== Ogfr – Opioid growth factor receptor, Mus musculus [Q99PG2] (entries 1 to 161 of 323) ==

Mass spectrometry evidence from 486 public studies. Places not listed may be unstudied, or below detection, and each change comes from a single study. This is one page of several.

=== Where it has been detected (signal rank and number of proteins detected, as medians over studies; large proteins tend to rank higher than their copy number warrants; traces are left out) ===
  ML-1 cells; rank 280 of 7000 (1 study)
  embryo head; rank 400 of 7400 (1 study)
  B cells; rank 750 of 6000 (3 studies, 520 to 1700)
  E0771 cells; rank 840 of 6000 (1 study)
  lung tumor-derived cells; rank 470 of 1800 (1 study)
  MutuDC cells; rank 960 of 6400 (1 study)
  KPK cells; rank 800 of 3700 (1 study)
  cortical neurons (Mus musculus with West Nile virus); rank 950 of 4800 (1 study)
  liver sinusoidal endothelial cells; rank 1100 of 6500 (1 study)
  tenocytes; rank 1100 of 6200 (1 study)
  primary neurons; rank 1300 of 9200 (1 study)
  spinal cord macrophages; rank 1300 of 8400 (1 study)
  cultured hippocampal neurons; rank 960 of 4400 (1 study)
  neural progenitor cells; rank 1000 of 4600 (2 studies, 570 to 1400)
  skin fibroblasts; rank 1100 of 5400 (1 study)
  Hoxb8-derived neutrophils; rank 930 of 3900 (1 study)
  mast cells; rank 1200 of 6600 (1 study)
  Hoxb8 progenitor cells; rank 1000 of 4800 (1 study)
  posterior presomitic mesoderm; rank 1300 of 7400 (1 study)
  BV-2 cells; rank 1200 of 6000 (5 studies, 720 to 1600)
  activated splenocytes; rank 1100 of 5000 (1 study)
  B16-F10 cells; rank 1400 of 7400 (1 study)
  leukemia stem cells; rank 1300 of 6100 (2 studies, 940 to 1600)
  cortical neurons; rank 1200 of 5500 (7 studies, 470 to 2000)
  blood myeloid cells; rank 1300 of 6000 (1 study)
  CLU177 cells; rank 1100 of 4100 (1 study)
  blood basophils; rank 1100 of 3700 (1 study)
  anterior presomitic mesoderm; rank 1500 of 7500 (1 study)
  Th17 cells; rank 1400 of 6000 (1 study)
  lymph node T cells; rank 1500 of 7000 (1 study)
  pancreatic epithelial cells; rank 1300 of 5400 (1 study)
  blood progenitor cells; rank 1700 of 8300 (1 study)
  Pfa1 embryonic fibroblasts; rank 810 of 1900 (1 study)
  GT1-7 cells; rank 1200 of 3700 (1 study)
  somites; rank 1700 of 7500 (1 study)
  cytotoxic T cells; rank 1600 of 6600 (5 studies, 1200 to 1900)
  KP-1 cells; rank 1200 of 3600 (1 study)
  marginal zone B cells; rank 1400 of 4900 (1 study)
  splenic marginal zone B cells; rank 1400 of 4900 (1 study)
  bEnd.3 cells; rank 1500 of 5300 (2 studies, 1200 to 1800)
  reticulocytes; rank 920 of 2000 (1 study)
  fibroblasts; rank 1700 of 6400 (2 studies, 1400 to 1900)
  intestine; rank 1800 of 7600 (3 studies, 1400 to 2000)
  embryonic cerebral cortex; rank 1700 of 6200 (2 studies, 1400 to 1900)
  Th2 cells; rank 1800 of 7200 (2 studies, 880 to 2700)
  diaphragm; rank 1700 of 6100 (1 study)
  spinal cord stem cell cultures; rank 1500 of 4900 (1 study)
  natural killer cells; rank 1500 of 4600 (2 studies, 1300 to 1700)
  LLC cells; rank 1700 of 5500 (1 study)
  Hoxb8-FL cells; rank 1200 of 2600 (1 study)
  muscle-tendon junction; rank 1300 of 3400 (1 study)
  immortalized bone marrow-derived macrophages; rank 1600 of 4800 (4 studies, 960 to 2200)
  cultured microglia; rank 2000 of 7000 (1 study)
  CD8+ T cells; rank 1900 of 6600 (13 studies, middle half 1500 to 2600)
  embryonic fibroblasts; rank 1900 of 6400 (20 studies, middle half 1400 to 2200)
  neocortex; rank 1700 of 5100 (1 study)
  spleen T cells; rank 1400 of 3300 (1 study)
  T cells; rank 1900 of 6100 (3 studies, 1000 to 2200)
  pancreatic cancer cells; rank 2000 of 7100 (1 study)
  B16 cells; rank 1800 of 5600 (1 study)
  spinal cord neural stem cells; rank 1800 of 5400 (1 study)
  head; rank 1900 of 5800 (1 study)
  bone marrow-derived macrophages; rank 1900 of 6200 (8 studies, middle half 1500 to 2300)
  AML cells; rank 1800 of 5600 (1 study)
  NCU10K cells; rank 1500 of 3600 (1 study)
  NIH-3T3 cells; rank 1800 of 5300 (6 studies, 1500 to 2500)
  retinal progenitor cells; rank 1700 of 4700 (1 study)
  lens; rank 1400 of 3100 (2 studies, 1200 to 1600)
  bone marrow-derived dendritic cells (Mus musculus with Murine coronavirus); rank 1300 of 2600 (1 study)
  brown adipose tissue; rank 1700 of 4700 (6 studies, 1200 to 3700)
  hippocampal neurons; rank 2100 of 7300 (2 studies, 2100 to 2200)
  peritoneal mast cells; rank 1700 of 4700 (1 study)
  C2C12 myoblasts; rank 1000 of 1700 (1 study)
  spleen; rank 2100 of 7000 (10 studies, middle half 1800 to 2800)
  lung fibroblasts; rank 2100 of 7100 (1 study)
  thymus; rank 2200 of 7800 (3 studies, 1300 to 3100)
  cardiac outflow tract; rank 2000 of 6200 (1 study)
  preCFU-E bone marrow progenitors; rank 1700 of 4400 (1 study)
  preMegE bone marrow progenitors; rank 1700 of 4200 (1 study)
  bone marrow monocytes; rank 1700 of 4100 (1 study)
  pericytes; rank 1800 of 5000 (1 study)
  Paneth cells; rank 1800 of 4600 (1 study)
  lung tumor; rank 1800 of 5000 (2 studies, 1800 to 1900)
  bone marrow pro/pre-B cells; rank 1700 of 4200 (1 study)
  CD4+ T cells; rank 2100 of 6600 (8 studies, middle half 2000 to 2300)
  Neuro-2a cells; rank 2200 of 6900 (3 studies, 1600 to 2200)
  lung neutrophils; rank 1700 of 4200 (1 study)
  renal proximal tubule cells; rank 1200 of 2000 (1 study)
  podocytes; rank 2300 of 7400 (1 study)
  LM3 cells; rank 2000 of 5800 (1 study)
  bone marrow neutrophils; rank 1700 of 3800 (2 studies)
  small cell lung cancer cells; rank 2000 of 5700 (1 study)
  hepatocytes; rank 2000 of 5300 (4 studies, 770 to 2600)
  ovary; rank 2200 of 6900 (2 studies, 1500 to 3000)
  spleen B cells; rank 2100 of 5900 (2 studies, 1700 to 2400)
  small intestine; rank 2100 of 6000 (2 studies, 880 to 3400)
  lineage-negative bone marrow cells; rank 1700 of 4000 (1 study)
  neural stem cells; rank 1700 of 4000 (3 studies, 940 to 2000)
  tendon; rank 1700 of 3600 (1 study)
  peritoneal exudate cells; rank 1900 of 4700 (1 study)
  Paneth cells (Mus musculus with Salmonella enterica); rank 1900 of 4600 (1 study)
  neuroblastoma tumor; rank 2500 of 8200 (2 studies, 2200 to 2900)
  Pfa1 cells; rank 1800 of 4100 (1 study)
  Hepa 1-6 cells; rank 2500 of 7800 (1 study)
  femur; rank 2200 of 6200 (1 study)
  naive CD8+ T cells; rank 2000 of 4700 (2 studies, 1700 to 2200)
  MPC3 cells; rank 1400 of 2500 (1 study)
  activated B cells; rank 2500 of 7800 (2 studies, 2000 to 3100)
  AML12 cells; rank 2200 of 5800 (2 studies, 1900 to 2500)
  oocytes; rank 1800 of 3800 (4 studies, 220 to 3100)
  naive CD4+ T cells; rank 1800 of 3800 (2 studies)
  kidney abscess (Mus musculus with Staphylococcus aureus); rank 1300 of 2100 (1 study)
  hepatoma cells; rank 2700 of 8600 (1 study)
  cancer-associated fibroblasts; rank 2200 of 5500 (1 study)
  hematopoietic progenitor cells; rank 2400 of 6600 (1 study)
  forearm bone; rank 2300 of 6400 (1 study)
  lung adenocarcinoma cells; rank 2200 of 5500 (1 study)
  iKras PDAC cells; rank 2100 of 5100 (1 study)
  T-cell blasts; rank 1900 of 4100 (1 study)
  testis; rank 2300 of 5900 (7 studies, 1200 to 2500)
  heart left ventricle; rank 2100 of 5000 (3 studies, 1000 to 2600)
  J774A.1 cells; rank 2300 of 5900 (1 study)
  synovial fluid; rank 1300 of 2000 (1 study)
  3T3-L1 adipocytes; rank 1600 of 3000 (1 study)
  round spermatids; rank 2400 of 6100 (2 studies, 2300 to 2500)
  lens fiber cells; rank 1500 of 2300 (1 study)
  liver; rank 2300 of 5400 (58 studies, middle half 1700 to 2800)
  cerebellum; rank 2400 of 6000 (5 studies, 1600 to 3200)
  brain; rank 2400 of 5900 (27 studies, middle half 1700 to 3300)
  pre-B cells; rank 1700 of 3000 (2 studies, 1500 to 1900)
  RAW264.7 cells (Mus musculus with Streptococcus suis); rank 1700 of 2800 (1 study)
  BMA3.1A7 cells; rank 2300 of 5500 (1 study)
  activated CD4+ T cells; rank 2100 of 4600 (2 studies, 1900 to 2400)
  spermatogonia; rank 2700 of 7300 (1 study)
  mIMCD-3 cells; rank 2200 of 5100 (2 studies, 2100 to 2400)
  cortex; rank 2600 of 6700 (1 study)
  subcutaneous adipose tissue; rank 3000 of 8700 (1 study)
  cerebrospinal fluid; rank 1700 of 2800 (1 study)
  Ba/F3 cells; rank 2300 of 5300 (2 studies, 1500 to 3200)
  bone marrow-derived dendritic cells; rank 1700 of 2900 (2 studies, 1400 to 2100)
  RAW264.7 cells; rank 2300 of 5100 (4 studies, 1600 to 3600)
  pelvis; rank 2600 of 6100 (1 study)
  soleus muscle; rank 2300 of 5000 (3 studies, 1700 to 3500)
  heart; rank 2200 of 4700 (14 studies, middle half 1800 to 2900)
  tail tendon; rank 1600 of 2300 (1 study)
  retina; rank 2600 of 6100 (5 studies, 1700 to 3400)
  brain endothelial cells; rank 2500 of 5500 (3 studies, 860 to 3300)
  gonadal adipose tissue; rank 2700 of 6400 (1 study)
  colon epithelial cells; rank 2500 of 5800 (4 studies, 2300 to 2700)
  peritoneal macrophages; rank 2800 of 6800 (1 study)
  forebrain; rank 2900 of 7600 (1 study)
  colon epithelium (Mus musculus with Citrobacter rodentium); rank 2700 of 6300 (1 study)
  mixed forebrain culture; rank 1900 of 3300 (1 study)
  thalamus; rank 3200 of 8800 (1 study)
  microglia; rank 2800 of 6800 (4 studies, 2400 to 3500)
  mammary xenograft tumor (Homo sapiens with Mus musculus); rank 3100 of 8100 (1 study)
  prefrontal cortex; rank 2600 of 5600 (4 studies, 2000 to 2700)
  large intestine; rank 3000 of 7300 (1 study)
  striatum; rank 2600 of 5700 (5 studies, 1700 to 3600)
  peripheral nerve; rank 1900 of 2900 (1 study)
  skeletal muscle; rank 2100 of 3700 (6 studies, 1100 to 3700)